== Src Proto-oncogene tyrosine-protein kinase Src in Mus musculus [P05480] ==

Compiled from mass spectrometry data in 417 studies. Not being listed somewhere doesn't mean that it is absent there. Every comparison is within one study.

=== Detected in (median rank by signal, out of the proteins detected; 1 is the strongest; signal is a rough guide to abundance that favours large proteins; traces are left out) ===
  γδT17 cells — #650 of 6100 (1 study)
  intestinal epithelial cells — #770 of 7300 (1 study)
  osteoclasts — #550 of 3400 (1 study)
  thymus — #860 of 8000 (1 study)
  hepatoma cells — #1200 of 8600 (1 study)
  podocytes — #1200 of 7400 (1 study)
  dentate gyrus — #930 of 3800 (2 studies, 600 to 1300)
  lung — #1200 of 5000 (21 studies, middle half 1000 to 1600)
  cortical neurons — #1200 of 5200 (8 studies, middle half 1100 to 1800)
  peritoneal mast cells — #1200 of 4700 (1 study)
  tenocytes — #1400 of 6200 (1 study)
  prefrontal cortex — #1300 of 5600 (4 studies, 1300 to 2200)
  cornea — #580 of 1100 (1 study)
  iKras PDAC cells — #1300 of 5100 (1 study)
  C2C12 cells — #1400 of 6100 (2 studies, 1200 to 1600)
  embryonic cerebral cortex — #1400 of 6200 (2 studies, 1100 to 1700)
  ventral tegmental area — #1000 of 3200 (1 study)
  cortical neurons (Mus musculus with West Nile virus) — #1300 of 4800 (1 study)
  spinal cord macrophages — #1700 of 8400 (1 study)
  lung adenocarcinoma cells — #1400 of 5500 (1 study)
  stomach — #1600 of 7700 (3 studies, 1600 to 1900)
  alveolar type 2 cells — #1200 of 3700 (1 study)
  neural retina — #1500 of 6200 (2 studies, 1400 to 1600)
  cerebellum — #1500 of 5700 (8 studies, middle half 1000 to 2000)
  large intestine — #1700 of 7300 (1 study)
  primary neurons — #1900 of 9200 (1 study)
  colon (Mus musculus with Citrobacter rodentium) — #1300 of 4700 (1 study)
  sublingual gland — #1200 of 3900 (1 study)
  brainstem — #1400 of 5000 (2 studies)
  mixed forebrain culture — #1100 of 3300 (1 study)
  hippocampus — #1300 of 4300 (40 studies, middle half 1000 to 1600)
  cerebral cortex — #1400 of 4500 (15 studies, middle half 1300 to 1700)
  neural stem cells — #1600 of 6500 (2 studies, 1300 to 1900)
  neocortex — #1500 of 5100 (1 study)
  cancer-associated fibroblasts — #1500 of 5500 (1 study)
  intestine — #1800 of 7600 (3 studies, 1400 to 2200)
  oocytes — #1400 of 4800 (2 studies, 120 to 2800)
  circle of Willis — #1300 of 4000 (1 study)
  retina — #1400 of 4600 (8 studies, middle half 1200 to 2000)
  submandibular gland — #1300 of 3900 (1 study)
  brain — #1500 of 5400 (37 studies, middle half 1300 to 2100)
  AML12 cells — #1300 of 3900 (2 studies, 920 to 1700)
  RIL-175 cells — #930 of 1900 (1 study)
  corpus callosum — #1600 of 5100 (2 studies, 1500 to 1600)
  tail tendon — #1100 of 2300 (1 study)
  cortical thymic epithelial cells — #1200 of 2900 (1 study)
  kidney medullary cells — #1400 of 4200 (1 study)
  mIMCD-3 cells — #1600 of 5100 (2 studies, 700 to 2500)
  cultured microglia — #1900 of 7000 (1 study)
  lung fibroblasts — #1900 of 7100 (1 study)
  cortex — #1500 of 4200 (3 studies, 1400 to 3600)
  lung tumor — #1800 of 5500 (1 study)
  hippocampal neurons — #2100 of 8000 (1 study)
  inhibitory forebrain neurons — #1500 of 3800 (1 study)
  posterior presomitic mesoderm — #2100 of 7400 (1 study)
  distal colon — #1800 of 6000 (1 study)
  anterior presomitic mesoderm — #2100 of 7500 (1 study)
  pancreatic cancer cells — #2000 of 7100 (1 study)
  pericytes — #1700 of 5000 (1 study)
  pancreatic cancer organoids — #1700 of 5100 (1 study)
  brain endothelial cells — #1900 of 5800 (2 studies, 510 to 3200)
  ileum — #1900 of 6100 (1 study)
  thoracic aorta — #2200 of 7900 (1 study)
  NIH-3T3 cells — #1900 of 5800 (4 studies, 720 to 2700)
  jejunum — #1900 of 5400 (3 studies, 1600 to 2000)
  proximal colon — #2000 of 5900 (1 study)
  somites — #2200 of 7500 (1 study)
  nucleus pulposus — #1700 of 4300 (1 study)
  embryonic fibroblasts — #1900 of 5300 (24 studies, middle half 1600 to 2100)
  frontal cortex — #1900 of 5400 (2 studies, 1600 to 2200)
  striatum — #1900 of 5400 (8 studies, middle half 1500 to 2400)
  small cell lung cancer cells — #2000 of 5700 (1 study)
  B16-F10 cells — #2200 of 7400 (1 study)
  ovary — #2200 of 6900 (2 studies, 1400 to 3000)
  Paneth cells (Mus musculus with Salmonella enterica) — #1800 of 4600 (1 study)
  cortico-hippocampal neurons — #1600 of 3800 (1 study)
  Paneth cells — #1800 of 4600 (1 study)
  thalamus — #2500 of 8800 (1 study)
  skin fibroblasts — #2000 of 5400 (1 study)
  hypothalamus — #1700 of 3900 (7 studies, 1000 to 2100)
  nucleus accumbens — #2000 of 5400 (1 study)
  gastric epithelial cells — #1800 of 4400 (1 study)
  neuroblastoma tumor — #2500 of 8200 (2 studies, 1300 to 3700)
  testis — #2200 of 6600 (6 studies, 1500 to 2800)
  lung tumor-derived cells — #1200 of 1800 (1 study)
  bone marrow — #2400 of 7600 (2 studies, 1300 to 3500)
  embryo head — #2400 of 7400 (1 study)
  colon — #1700 of 3700 (10 studies, middle half 1600 to 1900)
  midbrain — #2000 of 5100 (1 study)
  cortical cultures — #1800 of 4200 (1 study)
  colon epithelium (Mus musculus with Citrobacter rodentium) — #2300 of 6300 (1 study)
  medial prefrontal cortex — #1400 of 2400 (1 study)
  KP-1 cells — #1700 of 3600 (1 study)
  dorsal root ganglion — #2700 of 8800 (2 studies, 2100 to 3200)
  cecum — #1900 of 4200 (1 study)
  pancreas — #2500 of 7400 (2 studies, 2200 to 2800)
  B16 cells — #2200 of 5600 (1 study)
  Hepa 1-6 cells — #2600 of 7800 (1 study)
  small intestine epithelium — #1900 of 4200 (2 studies, 1900 to 2000)
  pulmonary artery smooth muscle cells — #1400 of 2200 (1 study)
  olfactory bulb — #2200 of 5200 (2 studies, 1900 to 2500)
  head — #2300 of 5800 (1 study)
  forebrain excitatory neurons — #2100 of 4700 (1 study)
  E0771 cells — #2400 of 6000 (1 study)
  N9 microglia — #2500 of 6300 (1 study)
  cultured hippocampal neurons — #2100 of 4400 (1 study)
  intestinal organoids — #2300 of 5300 (2 studies, 1600 to 3000)
  pancreatic islets — #2700 of 7200 (4 studies, 2300 to 3300)
  sciatic nerve — #2700 of 7000 (3 studies, 1500 to 3400)
  glomerulus — #2300 of 5400 (2 studies, 1400 to 3300)
  spleen — #2800 of 7800 (8 studies, middle half 1900 to 3400)
  Pfa1 cells — #2000 of 4100 (1 study)
  embryo — #2400 of 5700 (1 study)
  hippocampal CA pyramidal cell layer — #2000 of 3800 (1 study)
  GT1-7 cells — #1900 of 3700 (1 study)
  cortical cultures (Mus musculus with Human alphaherpesvirus 1) — #2100 of 4100 (1 study)
  visceral adipose tissue — #3000 of 8700 (1 study)
  bone marrow-derived macrophages — #2600 of 6200 (3 studies, 1000 to 4300)
  reprogrammed hepatocytes — #2000 of 3800 (1 study)
  small intestine — #2500 of 6000 (2 studies, 2100 to 3000)
  gastruloids — #2400 of 5500 (1 study)
  colon epithelial cells — #2500 of 5800 (4 studies, 1600 to 2800)
  MPC3 cells — #1700 of 2500 (1 study)
  aorta — #2200 of 4400 (3 studies, 1800 to 2600)
  saliva — #1700 of 2700 (1 study)
  microglia — #2700 of 6300 (7 studies, 350 to 4300)
  kidney — #2700 of 6300 (10 studies, middle half 2400 to 3000)
  dentate gyrus granule cell layer — #2100 of 3700 (1 study)
  subcutaneous adipose tissue — #3200 of 8700 (1 study)
  spinal cord — #2500 of 5300 (2 studies, 1800 to 3200)
  embryonic stem cells — #2600 of 5600 (15 studies, middle half 1800 to 3100)
  spinal cord stem cell cultures — #2400 of 4900 (1 study)
  LLC cells — #2600 of 5500 (1 study)
  KPK cells — #2100 of 3700 (1 study)
  lymph node fibroblastic reticular cells — #1900 of 2800 (1 study)
  cardiac outflow tract — #2800 of 6200 (1 study)
  gonadal adipose tissue — #2900 of 6400 (1 study)
  fibroblasts — #2900 of 6400 (2 studies, 2100 to 3600)
  spermatogonia — #3100 of 7300 (1 study)
  adipose tissue — #3000 of 6500 (1 study)
  forepaw — #2200 of 3500 (1 study)
  sperm — #2500 of 4600 (2 studies, 1900 to 3100)
  intestinal crypts — #2300 of 3800 (2 studies, 1900 to 2800)
  muscle stem cells — #2900 of 5900 (2 studies, 2500 to 3300)
  BV-2 cells — #3400 of 8100 (1 study)
  mast cells — #3100 of 6600 (1 study)
  paw skin — #3300 of 6900 (2 studies, 3100 to 3500)
  CLU177 cells — #2500 of 4100 (1 study)
  subcutaneous white adipose tissue — #3000 of 5900 (2 studies, 2900 to 3200)
  back skin — #2400 of 3600 (1 study)
  brown adipose tissue — #3300 of 6600 (2 studies, 2800 to 3700)
  heart — #2800 of 4800 (5 studies, 2100 to 3700)
  mesangial cells — #2400 of 3500 (1 study)
  kidney tubules — #3200 of 6100 (2 studies, 2500 to 3900)
  primary myoblasts — #2900 of 5000 (2 studies, 2500 to 3400)
  splenic red pulp macrophages — #3300 of 6400 (1 study)
  right atrium — #3100 of 5500 (2 studies, 3000 to 3300)
  peritoneal exudate cells — #2900 of 4700 (1 study)
  induced regulatory T cells — #2600 of 3800 (1 study)
  pluripotent stem cells — #3600 of 7000 (1 study)
  liver — #3600 of 6800 (13 studies, middle half 3000 to 4100)
  astrocytes — #3600 of 6800 (2 studies, 3600 to 3700)
  preosteoclasts — #3300 of 5600 (1 study)
  cortical GFP-negative cells — #3100 of 4700 (1 study)
  calvarial osteoblasts — #3200 of 4800 (1 study)
  left atrium — #3400 of 5500 (1 study)
  forebrain — #4000 of 7600 (1 study)
  pancreatic epithelial cells — #3500 of 5400 (1 study)
  right ventricle — #3500 of 5100 (1 study)
  glomeruli — #4900 of 9700 (1 study)
  cortical astrocytes — #4100 of 6500 (1 study)
  kidney glomerulus — #4800 of 8800 (1 study)
  ML-1 cells — #4300 of 7000 (1 study)
  Th2 cells — #4500 of 7100 (1 study)
  gonadal white adipocytes — #4700 of 7600 (1 study)
  skeletal muscle — #4700 of 7500 (2 studies, 4000 to 5400)
  hippocampal graft (Homo sapiens with Mus musculus) — #5300 of 7600 (1 study)

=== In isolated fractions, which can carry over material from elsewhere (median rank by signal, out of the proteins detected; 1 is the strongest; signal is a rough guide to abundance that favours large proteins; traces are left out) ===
  B16-F10 cells, extracellular vesicles — #120 of 1300 (1 study)
  brain, myelin — #230 of 1300 (2 studies, 83 to 370)
  frontal cortex, synaptosomes — #380 of 3000 (1 study)
  dermal microvascular endothelial cells, extracellular vesicles — #410 of 3300 (1 study)
  E0771 LM2 cells, plasma membrane — #440 of 3300 (1 study)
  brain endothelial cells, extracellular vesicles — #560 of 4900 (1 study)
  TKE2 cells, extracellular vesicles — #300 of 1200 (1 study)
  C2C12 cells, nucleus — #690 of 5800 (1 study)
  brain and spinal cord, myelin — #670 of 4400 (1 study)
  hippocampus, FACS-sorted mossy fiber synaptosomes — #500 of 2400 (1 study)
  brain, extracellular vesicles — #550 of 2900 (2 studies, 530 to 570)
  brain, membranes — #690 of 3900 (3 studies, 660 to 930)
  blood plasma, extracellular vesicles — #450 of 1500 (1 study)
  MH-S cells, extracellular vesicles — #750 of 4300 (1 study)
  lung, integral membranes — #570 of 2200 (1 study)
  lung, extracellular vesicles — #660 of 2600 (1 study)
  cerebral cortex, synaptoneurosomes — #1200 of 8600 (1 study)
  brain, synaptic vesicles — #740 of 3100 (1 study)
  hippocampus, synaptosomes — #940 of 4900 (4 studies, 620 to 1200)
  spinal cord, insoluble fraction — #840 of 3800 (1 study)
  cortical neuron neurites, neurites — #950 of 4500 (1 study)
  retina, membranes — #930 of 4200 (1 study)
  hippocampus, P2 membrane fraction — #800 of 2900 (1 study)
  cerebral cortex, synaptosomes — #1300 of 6400 (2 studies, 1200 to 1300)
  striatum, synaptosomes — #1500 of 7800 (1 study)
  brain, synaptoneurosomes — #1100 of 4300 (1 study)
  small intestinal epithelial cells, membranes — #1500 of 6400 (1 study)
  C2C12 cells, cytoplasm — #1500 of 6900 (1 study)
  cortical neuron soma, soma — #1700 of 5800 (1 study)
  hippocampus, cytosol — #2200 of 7800 (1 study)

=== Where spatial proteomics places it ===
  plasma membrane — cortical neurons, E14TG2a cells

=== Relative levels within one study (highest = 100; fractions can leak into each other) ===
  brain 100, kidney 37, liver 19
  lung 100
  cultured microglia 100, microglia 52, BV-2 cells 30
  brain 100, kidney 57, liver 34
  brain 100, lung 59, spleen 57, bone marrow 53, down to skeletal muscle 15
  dorsal spinal cord 100, dorsal root ganglion 44, sciatic nerve 38, paw skin 36
  fractions of 4T1 cells: small extracellular vesicles 100, motile vesicles 38, large extracellular vesicles 28, blebbisomes 22, down to 2800 g pellet 9

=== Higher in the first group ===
  mTOR inhibitor (5 days) vs normal E4.5, in single pre-implantation mouse embryos: 2× (n=4)
  LPS (10 ng/ml, 24 h) vs untreated, in bone marrow-derived macrophages differentiated in vitro with M-CSF from C57BL/6J mice: 2.4× (n=4)
  2i + LIF medium vs serum + LIF medium, in 46C mouse embryonic stem cells: 1.7× (n=2)
  LPS (24 h) vs untreated, in wild type cells, in immortalized adult-derived mouse microglial (IMG) cells: 4.5× (n=3)
  hepatocyte-specific Atg7 knockout vs control, in cytoplasmic fraction of livers from 3-month-old C57BL/6 mice: 3.8×
  hepatocyte Atg7 knockout with p62 S351A vs control, in cytoplasmic fraction of livers from 3-month-old C57BL/6 mice: 3×
  Neisseria OMVs (50 µg/mL, 24 h) vs PBS, in mouse macrophages in culture: 2.2× (n=3)
  LPS (100 ng/ml, 24 h) vs untrained, in macrophages differentiated in culture from mouse Hoxb8 progenitors with M-CSF: quantified only in LPS (n=4)
  IL-4 vs untreated, in cultured primary mouse mast cells: 2.9× (n=4)
  IgE and IL-4 vs untreated, in cultured primary mouse mast cells: 3.6× (n=4)
  IL-4 and IL-33 vs untreated, in cultured primary mouse mast cells: 1.7× (n=4)
  IgE, IL-4 and IL-33 vs untreated, in cultured primary mouse mast cells: 2× (n=4)
  8F mini-oocytes (day 21) vs in vivo fully grown oocytes, in oocyte-like cells (mini-oocytes) induced in culture from mouse embryonic stem cells vs fully grown oocytes collected from ovaries of mice: 4.7× (n=3)
  RANKL vs no RANKL, both with M-CSF and arginine, in preosteoclasts derived from mouse bone marrow cells cultured with M-CSF: 2.6× (n=4)
  AdipoR1 knockout vs wild type, in neural retina of mice: quantified only in AdipoR1 KO retina (n=6)
  skin incision vs sham, in skin of mice: 1.9× (n=3)
  4 weeks vs 1 week of age, in spleen of C57BL/6J mice: 1.5× (n=10)

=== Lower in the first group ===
  Zbed6 knockout vs wild type, in C2C12 mouse myoblast cells: 1.9×
  wild-type C. rodentium-attached cells (6 dpi) vs uninfected, in EpCAM+ colonic epithelial cells sorted from distal colon of C57BL/6 mice: 1.9× (n=3)
  CRM12 C. rodentium-attached cells (6 dpi) vs uninfected, in EpCAM+ colonic epithelial cells sorted from distal colon of C57BL/6 mice: 1.9× (n=3)
  day 3 vs day 0 of reprogramming, wild-type, in mouse embryonic fibroblasts and early iPSC colonies during reprogramming with Yamanaka factors: 2× (n=3)
  day 3 vs day 0 of reprogramming, CYLD-deficient, in mouse embryonic fibroblasts and early iPSC colonies during reprogramming with Yamanaka factors: 1.8× (n=3)
  48 h of epiblast-like cell induction vs untreated, in mouse embryonic stem cells (E14TG2a) differentiated towards epiblast-like cells: 1.6× (n=4)
  72 h of epiblast-like cell induction vs untreated, in mouse embryonic stem cells (E14TG2a) differentiated towards epiblast-like cells: 1.5× (n=4)
  serum/LIF steady state vs 2iL ground state, in mouse E14Tg2a embryonic stem cells: 1.5× (n=3)
  epiblast-like stem cells (72 h) vs 2iL ground state, in mouse E14Tg2a embryonic stem cells: 2.4× (n=3)
  2iL to serum/LIF for 1 day vs 2iL, in mouse E14Tg2a embryonic stem cells: 1.6× (n=3)
  2iL to serum/LIF for 3 days vs 2iL, in mouse E14Tg2a embryonic stem cells: 2.9× (n=3)
  2iL to serum/LIF for 7 days vs 2iL, in mouse E14Tg2a embryonic stem cells: 2.2× (n=3)
  epiblast-like cells (48 h differentiation) vs naive embryonic stem cells, both wild type, in epiblast-like cells differentiated for 48 h from mouse J1 embryonic stem cells vs naive mouse J1 embryonic stem cells cultured in 2i/LIF: 2.3× (n=3)
  48 h vs 0 h, in mouse embryonic stem cell-derived gastruloids: 1.7× (n=3)
  72 h vs 0 h, in mouse embryonic stem cell-derived gastruloids: 1.7× (n=3)
  Kdm5b knockout pool vs wild type, in immortalized adult-derived mouse microglial (IMG) cells: 2.3× (n=3)
  Kdm5b knockout pool vs wild type, both with LPS for 24 h, in immortalized adult-derived mouse microglial (IMG) cells: 2.9× (n=3)
  4 weeks vs 1 week of age, in liver of C57BL/6J mice: 2.2× (n=10)
  p62 T352A knock-in vs p62 wild type, both with hepatocyte Atg7 knockout, in cytoplasmic fraction of livers from 3-month-old C57BL/6 mice: 2.7×
  bleomycin vs saline, in Vcan heterozygous mice, in lung tissue of mice: 1.8× (n=3)
  tirapazamine-resistant subline (kept in 5 µM tirapazamine) vs parental line, in mouse MH22a hepatoma cells: 1.5× (n=3)
  overfeeding-induced obesity vs ad libitum obesity, in conditioned medium from ex vivo cultured perigonadal adipose tissue of adult male C57BL/6J mice: 2.2× (n=5)
  high-fat diet vs control diet, in visceral white adipose tissue of adult male C57BL/6 mice: 1.6× (n=6)

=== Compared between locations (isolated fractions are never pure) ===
  MoVes vs small EVs, in extracellular vesicles from mouse 4T1 breast cancer cells: 2.3× lower (n=3)
  isolated brain endothelial cells vs full brain tissue, in Mus musculus: 4.1× lower (n=4)
  cerebellum vs frontal cortex, in Mus musculus: 1.6× lower (n=8)
  dorsal spinal cord vs dorsal root ganglia, in Mus musculus: 2.3× higher (n=6)
  kidney vs brain, in Mus musculus: 2.8× lower (n=2)
  kidney vs brain, in Mus musculus: 1.8× lower (n=2)
  left atrium vs left ventricle, in heart tissue of mice: 1.9× higher (n=3)
  liver vs brain, in Mus musculus: 5.2× lower (n=2)
  liver vs brain, in Mus musculus: 2.9× lower (n=2)
  lung vs kidney, in Mus musculus: quantified only in lung (n=3)
  lung vs liver, ZT7, in Mus musculus nuclear extract: 30× higher (n=3)
  lung vs liver, ZT10, in Mus musculus nuclear extract: 23× higher (n=3)
  mesangial cells vs endothelial cells, in Mus musculus: quantified only in mesangial (n=5)
  sorted mast cells vs total peritoneal exudate cells, in Mus musculus: 17× higher (n=6)

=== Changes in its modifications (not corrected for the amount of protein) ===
  S17 phosphorylation (P05480): dexamethasone vs untreated, both unstimulated, in mouse 3T3-L1 adipocytes differentiated in culture: 1.5× lower (n=4)
  S17 phosphorylation (P05480): JAK2 V617F vs wild-type JAK2, both untreated, in mouse Ba/F3 pro-B cells expressing JAK2: quantified only in V617F untreated (n=4)
  S17 phosphorylation (P05480): TrkC D240A;D242A knock-in vs wild type, in cortex of 4-6 week-old mice: 1.6× lower (n=4)
  S69 phosphorylation (P05480): HBSS starvation (1 h) vs fed DMEM, in ULK1-re-expressing cells, in ULK1/ULK2 double knockout mouse embryonic fibroblasts: 1.5× higher (n=5)
  S69 phosphorylation (P05480): human ULK1 re-expression vs vector control, both starved in HBSS, in ULK1/ULK2 double knockout mouse embryonic fibroblasts: 3.9× higher (n=5)
  S74 phosphorylation (P05480): etoposide (0.5 µM, 4 h) vs untreated, in mouse embryonic stem cells grown in SILAC medium: 3.4× lower (n=2)
  T36 phosphorylation (P05480): high KCl (56 mM, 5 min) vs low KCl (5.6 mM, 5 min), in cultured hippocampal neurons from mouse embryos (DIV21): 1.7× lower (n=4)
  Y186 phosphotyrosine (P05480): Fgfr2 lacking exon 18 vs full-length Fgfr2, in mouse NMuMG mammary epithelial cells stably expressing the indicated construct: 3.5× lower (n=3)
  Y529 phosphotyrosine (P05480): Fgfr2 lacking exon 18 vs full-length Fgfr2, in mouse NMuMG mammary epithelial cells stably expressing the indicated construct: 4.2× lower (n=3)